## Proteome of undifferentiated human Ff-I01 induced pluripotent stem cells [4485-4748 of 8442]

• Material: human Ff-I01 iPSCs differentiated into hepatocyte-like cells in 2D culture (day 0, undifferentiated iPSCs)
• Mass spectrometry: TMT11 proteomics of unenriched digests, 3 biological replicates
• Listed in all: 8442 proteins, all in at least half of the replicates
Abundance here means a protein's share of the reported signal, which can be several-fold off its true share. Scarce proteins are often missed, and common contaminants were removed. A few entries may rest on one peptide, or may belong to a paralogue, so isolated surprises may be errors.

POLR1D (DNA-directed RNA polymerases I and III subunit RPAC2) [Q9Y2S0]: 16 ppm; SNX8 (Sorting nexin-8) [Q9Y5X2]: 16 ppm; FLYWCH2 (FLYWCH family member 2) [Q96CP2]: 16 ppm; RNF181 (E3 ubiquitin-protein ligase RNF181) [C9J1C6]: 16 ppm; WFS1 (Wolframin) [O76024]: 16 ppm; CHTF8 (Chromosome transmission fidelity protein 8 homolog) [P0CG13]: 16 ppm; PIGK (GPI-anchor transamidase) [A6NEM5]: 16 ppm; APOL2 (Apolipoprotein L2) [J3KQL8]: 16 ppm; GPCPD1 (Glycerophosphocholine phosphodiesterase GPCPD1) [Q9NPB8]: 16 ppm; CADM1 (Cell adhesion molecule 1) [Q9BY67]: 16 ppm.
PCYOX1L (Prenylcysteine oxidase 1-like) [Q8NBM8]: 16 ppm; METTL15 (12S rRNA N(4)-cytidine methyltransferase METTL15) [A6NJ78]: 16 ppm; GPR89A (Golgi pH regulator A) [B7ZAQ6]: 16 ppm; BMP2K (BMP-2-inducible protein kinase) [Q9NSY1]: 16 ppm; GARRE1 (Granule associated Rac and RHOG effector protein 1) [O15063]: 16 ppm; FIBP (Acidic fibroblast growth factor intracellular-binding protein) [O43427]: 15 ppm; DYSF (Dysferlin) [O75923]: 15 ppm; SLC44A1 (Choline transporter-like protein 1) [Q8WWI5]: 15 ppm; GPC3 (Glypican-3) [P51654]: 15 ppm; COL4A1 (Collagen alpha-1(IV) chain) [P02462]: 15 ppm.
MEAK7 (MTOR-associated protein MEAK7) [Q6P9B6]: 15 ppm; HEPH (Hephaestin) [Q9BQS7]: 15 ppm; MID1 (E3 ubiquitin-protein ligase Midline-1) [O15344]: 15 ppm; ARL6IP5 (PRA1 family protein 3) [O75915]: 15 ppm; SNX7 (Sorting nexin-7) [Q9UNH6]: 15 ppm; DAB2 (Disabled homolog 2) [P98082]: 15 ppm; TMEM263 (Transmembrane protein 263) [Q8WUH6]: 15 ppm; FXN (Frataxin, mitochondrial) [H7C585]: 15 ppm; SIL1 (Nucleotide exchange factor SIL1) [Q9H173]: 15 ppm; ASAP3 (Arf-GAP with SH3 domain, ANK repeat and PH domain-containing protein 3) [Q8TDY4]: 15 ppm.
SEPW1 (Selenoprotein W) [F8WB74]: 15 ppm, detected in 2 of 3; STAT6 (Signal transducer and activator of transcription 6) [P42226]: 15 ppm; GNAO1 (Guanine nucleotide-binding protein G(o) subunit alpha) [P09471]: 15 ppm; ZBED1 (E3 SUMO-protein ligase ZBED1) [O96006]: 15 ppm; RIGI (Antiviral innate immune response receptor RIG-I) [O95786]: 15 ppm; GTF2H4 (General transcription factor IIH subunit 4) [Q92759]: 15 ppm; TDRD7 (Tudor domain-containing protein 7) [Q8NHU6]: 15 ppm; RHOC (Rho-related GTP-binding protein RhoC) [Q5JR08]: 15 ppm; HDAC3 (Histone deacetylase 3) [O15379]: 15 ppm; C1orf198 (Uncharacterized protein C1orf198) [Q9H425]: 15 ppm.
CYB5B (Cytochrome b5 type B) [O43169]: 15 ppm; CLTCL1 (Clathrin heavy chain 2) [P53675]: 15 ppm; CKS1B (Cyclin-dependent kinases regulatory subunit) [Q5T179]: 15 ppm; ILRUN (Protein ILRUN) [Q9H6K1]: 15 ppm; PRKAB2 (5'-AMP-activated protein kinase subunit beta-2) [O43741]: 15 ppm; TP53I11 (Tumor protein p53-inducible protein 11) [E9PN66]: 15 ppm; DTNA (Dystrobrevin alpha) [F8WE01]: 15 ppm; HOMER3 (Homer protein homolog 3) [Q9NSC5]: 15 ppm; TBC1D17 (TBC1 domain family member 17) [Q9HA65]: 15 ppm; TRIM21 (E3 ubiquitin-protein ligase TRIM21) [F5H012]: 15 ppm.
MFF (Mitochondrial fission factor) [Q9GZY8]: 15 ppm; EPHA4 (Ephrin type-A receptor 4) [P54764]: 15 ppm; TSSC4 (Protein TSSC4) [C9JJV1]: 15 ppm; GNG10 (Guanine nucleotide-binding protein G(I)/G(S)/G(O) subunit gamma-10) [P50151]: 15 ppm; AGPAT5 (1-acyl-sn-glycerol-3-phosphate acyltransferase epsilon) [Q9NUQ2]: 15 ppm; BPGM (Bisphosphoglycerate mutase) [P07738]: 15 ppm; ARHGAP42 (Rho GTPase-activating protein 42) [A6NI28]: 15 ppm; PLEKHF2 (Pleckstrin homology domain-containing family F member 2) [Q9H8W4]: 15 ppm; IGSF3 (Immunoglobulin superfamily member 3) [O75054]: 15 ppm; C1GALT1C1 (C1GALT1-specific chaperone 1) [Q96EU7]: 15 ppm.
LRATD2 (Protein LRATD2) [Q96KN1]: 15 ppm; DAD1 (Dolichyl-diphosphooligosaccharide--protein glycosyltransferase subunit DAD1) [F5GXX5]: 15 ppm; SAP30 (Histone deacetylase complex subunit SAP30) [O75446]: 15 ppm; NFYB (Nuclear transcription factor Y subunit beta) [F8VSL3]: 15 ppm; NR2F6 (Nuclear receptor subfamily 2 group F member 6) [P10588]: 15 ppm; ARB2A (Cotranscriptional regulator ARB2A) [Q8WUF8]: 15 ppm; PBK (Lymphokine-activated killer T-cell-originated protein kinase) [Q96KB5]: 15 ppm; ZNF219 (Zinc finger protein 219) [Q9P2Y4]: 15 ppm; NUDT4 (Diphosphoinositol polyphosphate phosphohydrolase 2) [Q9NZJ9]: 15 ppm; APOC4-APOC2 (Apolipoprotein C-II) [K7ER74]: 15 ppm, detected in 2 of 3.
SGTB (Small glutamine-rich tetratricopeptide repeat-containing protein beta) [D6RFW1]: 15 ppm; LRCH4 (Leucine-rich repeat and calponin homology domain-containing protein 4) [O75427]: 15 ppm; RASA2 (Ras GTPase-activating protein 2) [Q15283]: 15 ppm; PMEL (Melanocyte protein PMEL) [H0YIJ2]: 15 ppm; DNAJB12 (DnaJ homolog subfamily B member 12) [Q9NXW2]: 15 ppm; TDRP (Testis development-related protein) [Q86YL5]: 15 ppm; ZFYVE1 (Zinc finger FYVE domain-containing protein 1) [G3V5N8]: 15 ppm; MRPS24 (Small ribosomal subunit protein uS3m) [Q96EL2]: 15 ppm; FABP7 (Fatty acid-binding protein, brain) [O15540]: 15 ppm; SETMAR (Histone-lysine N-methyltransferase SETMAR) [Q53H47]: 15 ppm.
RTL8C (Retrotransposon Gag-like protein 8C) [A6ZKI3]: 15 ppm; CIZ1 (Cip1-interacting zinc finger protein) [H0Y5D5]: 15 ppm; DCAF11 (DDB1- and CUL4-associated factor 11) [Q8TEB1]: 15 ppm; GXYLT1 (Glucoside xylosyltransferase 1) [Q4G148]: 15 ppm; VAMP8 (Vesicle-associated membrane protein 8) [Q9BV40]: 15 ppm; MED27 (Mediator of RNA polymerase II transcription subunit 27) [Q6P2C8]: 15 ppm; SLC25A21 (Mitochondrial 2-oxodicarboxylate carrier) [Q9BQT8]: 15 ppm; ARFGEF3 (Brefeldin A-inhibited guanine nucleotide-exchange protein 3) [Q5TH69]: 15 ppm; CHCHD5 (Coiled-coil-helix-coiled-coil-helix domain-containing protein 5) [Q9BSY4]: 15 ppm; BNIP1 (Vesicle transport protein SEC20) [Q12981]: 15 ppm.
USP25 (Ubiquitin carboxyl-terminal hydrolase 25) [Q9UHP3]: 15 ppm; CHP1 (Calcineurin B homologous protein 1) [Q99653]: 15 ppm; SNCG (Gamma-synuclein) [O76070]: 15 ppm; AP4S1 (AP-4 complex subunit sigma-1) [J3KNK4]: 15 ppm; MKRN2 (Probable E3 ubiquitin-protein ligase makorin-2) [C9J494]: 15 ppm; GATAD1 (GATA zinc finger domain-containing protein 1) [Q8WUU5]: 15 ppm; CD9 (Tetraspanin) [A6NNI4]: 15 ppm; SHOC2 (Leucine-rich repeat protein SHOC-2) [Q9UQ13]: 15 ppm; APOOL (MICOS complex subunit MIC27) [Q6UXV4]: 15 ppm; GIGYF1 (GRB10-interacting GYF protein 1) [O75420]: 15 ppm.
RAB39A (Ras-related protein Rab-39A) [Q14964]: 15 ppm; FAM184A (Protein FAM184A) [Q8NB25]: 15 ppm; TMEM70 (Transmembrane protein 70, mitochondrial) [Q9BUB7]: 15 ppm; PATZ1 (POZ-, AT hook-, and zinc finger-containing protein 1) [Q9HBE1]: 15 ppm; GCAT (2-amino-3-ketobutyrate coenzyme A ligase, mitochondrial) [O75600]: 15 ppm; TCF7L1 (Transcription factor 7-like 1) [Q9HCS4]: 15 ppm; FAM195B (Protein FAM195B) [I3L2L5]: 15 ppm; STX16 (Syntaxin-16) [O14662]: 15 ppm; STMN1 (Stathmin) [P16949]: 15 ppm; TOMM6 (Mitochondrial import receptor subunit TOM6 homolog) [Q96B49]: 15 ppm.
TRIM65 (E3 ubiquitin-protein ligase TRIM65) [Q6PJ69]: 15 ppm; LIMD1 (LIM domain-containing protein 1) [C9JRJ5]: 15 ppm; FAM111B (Serine protease FAM111B) [Q6SJ93]: 15 ppm; PSRC1 (Proline/serine-rich coiled-coil protein 1) [Q5T2Z1]: 15 ppm; BAZ1A (Bromodomain adjacent to zinc finger domain protein 1A) [Q9NRL2]: 14 ppm; CYTH2 (Cytohesin-2) [J3KQA6]: 14 ppm; FAHD1 (Oxaloacetate tautomerase FAHD1, mitochondrial) [Q6P587]: 14 ppm; LMAN2L (VIP36-like protein) [Q9H0V9]: 14 ppm; IGSF8 (Immunoglobulin superfamily member 8) [Q969P0]: 14 ppm; WWP2 (NEDD4-like E3 ubiquitin-protein ligase WWP2) [O00308]: 14 ppm.
LCLAT1 (Lysocardiolipin acyltransferase 1) [Q6UWP7]: 14 ppm; PSMG4 (Proteasome assembly chaperone 4) [D6RB92]: 14 ppm; GPRC5B (G-protein coupled receptor family C group 5 member B) [B7Z831]: 14 ppm; SIRT6 (NAD-dependent protein deacylase sirtuin-6) [Q8N6T7]: 14 ppm; ACTR5 (Actin-related protein 5) [Q9H9F9]: 14 ppm; CPNE2 (Copine-2) [Q96FN4]: 14 ppm; CCDC186 (Coiled-coil domain-containing protein 186) [Q7Z3E2]: 14 ppm; ARHGEF18 (Rho guanine nucleotide exchange factor 18) [M0R150]: 14 ppm; ARID4B (AT-rich interactive domain-containing protein 4B) [Q4LE39]: 14 ppm; SDC4 (Syndecan-4) [P31431]: 14 ppm.
CCDC141 (Coiled-coil domain-containing protein 141) [Q6ZP82]: 14 ppm; GNG2 (Guanine nucleotide-binding protein G(I)/G(S)/G(O) subunit gamma-2) [P59768]: 14 ppm; SORBS1 (Sorbin and SH3 domain-containing protein 1) [Q9BX66]: 14 ppm; SMG9 (Nonsense-mediated mRNA decay factor SMG9) [Q9H0W8]: 14 ppm; EFNB1 (Ephrin-B1) [P98172]: 14 ppm; EPHA2 (Ephrin type-A receptor 2) [P29317]: 14 ppm; SLC39A10 (Zinc transporter ZIP10) [Q9ULF5]: 14 ppm; NAT14 (Probable N-acetyltransferase 14) [Q8WUY8]: 14 ppm; KIT (Mast/stem cell growth factor receptor Kit) [P10721]: 14 ppm; NAB2 (NGFI-A-binding protein 2) [Q15742]: 14 ppm.
CASP9 (Caspase) [F8VVS7]: 14 ppm; GPAA1 (GPI-anchor transamidase component GPAA1) [O43292]: 14 ppm; SMARCAL1 (SWI/SNF-related matrix-associated actin-dependent regulator of chromatin subfamily A-like protein 1) [Q9NZC9]: 14 ppm; KCTD15 (BTB/POZ domain-containing protein KCTD15) [Q96SI1]: 14 ppm; KDM3A (Lysine-specific demethylase 3A) [Q9Y4C1]: 14 ppm; GSE1 (Genetic suppressor element 1) [Q14687]: 14 ppm; FBXO7 (F-box only protein 7) [Q9Y3I1]: 14 ppm; ESRP2 (Epithelial splicing regulatory protein 2) [Q9H6T0]: 14 ppm; VRK3 (Serine/threonine-protein kinase VRK3) [Q8IV63]: 14 ppm; METTL2B (tRNA N(3)-cytidine methyltransferase METTL2B) [Q6P1Q9]: 14 ppm.
XRN1 (5'-3' exoribonuclease 1) [Q8IZH2]: 14 ppm; MED10 (Mediator of RNA polymerase II transcription subunit 10) [Q9BTT4]: 14 ppm; BICD2 (Protein bicaudal D homolog 2) [Q8TD16]: 14 ppm; BIN3 (Bridging integrator 3) [Q9NQY0]: 14 ppm; ELP4 (Elongator complex protein 4) [G5E9D4]: 14 ppm; HSD17B7 (3-keto-steroid reductase/17-beta-hydroxysteroid dehydrogenase 7) [P56937]: 14 ppm; CCDC137 (Coiled-coil domain-containing protein 137) [I3L0U5]: 14 ppm; HAUS5 (HAUS augmin-like complex subunit 5) [O94927]: 14 ppm; TRIM23 (E3 ubiquitin-protein ligase TRIM23) [P36406]: 14 ppm; MTMR1 (Myotubularin-related protein 1) [F8WA39]: 14 ppm.
FABP3 (Fatty acid-binding protein, heart) [P05413]: 14 ppm; CCBL1 (Kynurenine--oxoglutarate transaminase 1) [B7Z4W5]: 14 ppm; TRNAU1AP (tRNA selenocysteine 1-associated protein 1) [Q9NX07]: 14 ppm; UBE2Q1 (Ubiquitin-conjugating enzyme E2 Q1) [Q7Z7E8]: 14 ppm; RALGPS2 (Ras-specific guanine nucleotide-releasing factor RalGPS2) [Q86X27]: 14 ppm; FBLN1 (Fibulin-1) [P23142]: 14 ppm; EDEM3 (ER degradation-enhancing alpha-mannosidase-like protein 3) [Q9BZQ6]: 14 ppm; NSUN4 (5-cytosine rRNA methyltransferase NSUN4) [Q96CB9]: 14 ppm; KCT2 (Keratinocyte-associated transmembrane protein 2) [Q8NC54]: 14 ppm; PPP1R9A (Neurabin-1) [Q9ULJ8]: 14 ppm.
NUB1 (NEDD8 ultimate buster 1) [H3BM14]: 14 ppm; CTNNAL1 (Alpha-catulin) [Q9UBT7]: 14 ppm; UBXN6 (UBX domain-containing protein 6) [Q9BZV1]: 14 ppm; TMED8 (Protein TMED8) [Q6PL24]: 14 ppm; TTF2 (Transcription termination factor 2) [Q9UNY4]: 14 ppm; MED28 (Mediator of RNA polymerase II transcription subunit 28) [H0YAA8]: 14 ppm; NAA40 (N-alpha-acetyltransferase 40) [Q86UY6]: 14 ppm; MTHFS (5-formyltetrahydrofolate cyclo-ligase) [P49914]: 14 ppm; NOS1AP (Carboxyl-terminal PDZ ligand of neuronal nitric oxide synthase protein) [O75052]: 14 ppm; SARM1 (NAD(+) hydrolase SARM1) [Q6SZW1]: 14 ppm.
RPP40 (Ribonuclease P protein subunit p40) [O75818]: 14 ppm; PKNOX1 (Homeobox protein PKNOX1) [P55347]: 14 ppm; CYFIP2 (Cytoplasmic FMR1-interacting protein 2) [E7EVJ5]: 14 ppm; PTPRJ (Receptor-type tyrosine-protein phosphatase eta) [Q12913]: 14 ppm; DHX35 (Probable ATP-dependent RNA helicase DHX35) [Q5THR1]: 14 ppm; PDSS2 (All trans-polyprenyl-diphosphate synthase PDSS2) [Q86YH6]: 14 ppm; PPP6R2 (Serine/threonine-protein phosphatase 6 regulatory subunit 2) [O75170]: 14 ppm; P4HA2 (Prolyl 4-hydroxylase subunit alpha-2) [O15460]: 14 ppm; TTC17 (Tetratricopeptide repeat protein 17) [Q96AE7]: 14 ppm; PCDH7 (Protocadherin-7) [F5GWJ1]: 14 ppm.
RANGRF (Ran guanine nucleotide release factor) [Q9HD47]: 14 ppm; SCAI (Protein SCAI) [Q8N9R8]: 14 ppm; RAD23A (UV excision repair protein RAD23 homolog A) [P54725]: 14 ppm; UBAP1 (Ubiquitin-associated protein 1) [Q9NZ09]: 14 ppm; GEMIN8 (Gem-associated protein 8) [Q9NWZ8]: 14 ppm; ACAD10 (Acyl-CoA dehydrogenase family member 10) [Q6JQN1]: 14 ppm; ZNF512 (Zinc finger protein 512) [G3XAG1]: 14 ppm; TSPAN6 (Tetraspanin-6) [O43657]: 14 ppm; GTF2H2C (General transcription factor IIH subunit 2-like protein) [Q6P1K8]: 14 ppm; RB1 (Retinoblastoma-associated protein) [P06400]: 14 ppm.
A1BG (Alpha-1B-glycoprotein) [P04217]: 14 ppm; DMD (Dystrophin) [P11532]: 14 ppm; LRRC20 (Leucine-rich repeat-containing protein 20) [Q8TCA0]: 14 ppm; ZNF24 (Zinc finger protein 24) [P17028]: 14 ppm; CLCN3 (H(+)/Cl(-) exchange transporter 3) [P51790]: 14 ppm; GDPD1 (Lysophospholipase D GDPD1) [Q8N9F7]: 14 ppm; PPP2R2D (Serine/threonine-protein phosphatase 2A 55 kDa regulatory subunit B delta isoform) [Q66LE6]: 14 ppm; MAP4K3 (Mitogen-activated protein kinase kinase kinase kinase 3) [Q8IVH8]: 14 ppm; DCTN5 (Dynactin subunit 5) [H3BR94]: 14 ppm; SPATA20 (Spermatogenesis-associated protein 20) [Q8TB22]: 14 ppm.
PIP4P1 (Type 1 phosphatidylinositol 4,5-bisphosphate 4-phosphatase) [Q86T03]: 14 ppm; BRWD1 (Bromodomain and WD repeat-containing protein 1) [Q9NSI6]: 14 ppm; PWWP2A (PWWP domain-containing protein 2A) [Q96N64]: 14 ppm; NSD3 (Histone-lysine N-methyltransferase NSD3) [Q9BZ95]: 14 ppm; PRMT7 (Protein arginine N-methyltransferase 7) [Q9NVM4]: 14 ppm; CNOT11 (CCR4-NOT transcription complex subunit 11) [Q9UKZ1]: 14 ppm; MCC (Colorectal mutant cancer protein) [P23508]: 14 ppm; H0Y980 (Uncharacterized protein): 14 ppm; PIAS1 (E3 SUMO-protein ligase PIAS1) [O75925]: 14 ppm; RELA (Transcription factor p65) [Q2TAM5]: 14 ppm.
PMS2 (Mismatch repair endonuclease PMS2) [P54278]: 14 ppm; ITM2B (Integral membrane protein 2B) [Q9Y287]: 14 ppm; SMG5 (Nonsense-mediated mRNA decay factor SMG5) [Q9UPR3]: 14 ppm; RABAC1 (Prenylated Rab acceptor protein 1) [M0R3D4]: 14 ppm; ELMO1 (Engulfment and cell motility protein 1) [Q92556]: 14 ppm; TPRKB (EKC/KEOPS complex subunit TPRKB) [Q9Y3C4]: 14 ppm; ALS2 (Alsin) [Q96Q42]: 14 ppm; SPTY2D1 (Protein SPT2 homolog) [Q68D10]: 13 ppm; TMEM230 (Transmembrane protein 230) [Q96A57]: 13 ppm; SNX15 (Sorting nexin-15) [Q9NRS6]: 13 ppm.
GRAMD1A (Protein Aster-A) [Q96CP6]: 13 ppm; TMEM11 (Transmembrane protein 11, mitochondrial) [P17152]: 13 ppm; POM121C (Nuclear envelope pore membrane protein POM 121C) [A8CG34]: 13 ppm; SNX18 (Sorting nexin-18) [Q96RF0]: 13 ppm; ZNF593 (Zinc finger protein 593) [O00488]: 13 ppm; MEX3D (RNA-binding protein MEX3D) [Q86XN8]: 13 ppm; CYP26A1 (Cytochrome P450 26A1) [O43174]: 13 ppm; DUS1L (tRNA-dihydrouridine(16/17) synthase [NAD(P)(+)]-like) [Q6P1R4]: 13 ppm; ZMYM1 (Zinc finger MYM-type protein 1) [Q5SW02]: 13 ppm; PTPRZ1 (Receptor-type tyrosine-protein phosphatase zeta) [P23471]: 13 ppm.
BOLA3 (BolA-like protein 3) [Q53S33]: 13 ppm; IFT20 (Intraflagellar transport protein 20 homolog) [Q8IY31]: 13 ppm; SNUPN (Snurportin-1) [H3BUB4]: 13 ppm; MME (Neprilysin) [P08473]: 13 ppm; MOB2 (MOB kinase activator 2) [Q70IA6]: 13 ppm; MAP7D1 (MAP7 domain-containing protein 1) [Q3KQU3]: 13 ppm; MPHOSPH8 (M-phase phosphoprotein 8) [Q99549]: 13 ppm; SESTD1 (SEC14 domain and spectrin repeat-containing protein 1) [Q86VW0]: 13 ppm; FKBP14 (Peptidyl-prolyl cis-trans isomerase FKBP14) [Q9NWM8]: 13 ppm; CHCHD6 (MICOS complex subunit MIC25) [J3QTA6]: 13 ppm.
UNC119 (Protein unc-119 homolog A) [Q13432]: 13 ppm; COMMD6 (COMM domain-containing protein 6) [Q7Z4G1]: 13 ppm; DDX59 (Probable ATP-dependent RNA helicase DDX59) [Q5T1V6]: 13 ppm; COMMD1 (COMM domain-containing protein 1) [Q8N668]: 13 ppm; CDC25C (M-phase inducer phosphatase 3) [P30307]: 13 ppm; C7orf50 (Cholesin) [C9JQV0]: 13 ppm; OPTN (Optineurin) [Q96CV9]: 13 ppm; GFER (FAD-linked sulfhydryl oxidase ALR) [P55789]: 13 ppm; HIC2 (Hypermethylated in cancer 2 protein) [Q96JB3]: 13 ppm; PIK3R2 (Phosphatidylinositol 3-kinase regulatory subunit beta) [O00459]: 13 ppm.
FOXK2 (Forkhead box protein K2) [Q01167]: 13 ppm; BRPF3 (Bromodomain and PHD finger-containing protein 3) [Q9ULD4]: 13 ppm; BAK1 (Bcl-2 homologous antagonist/killer) [Q16611]: 13 ppm; TIMM17B (Mitochondrial import inner membrane translocase subunit Tim17-B) [O60830]: 13 ppm.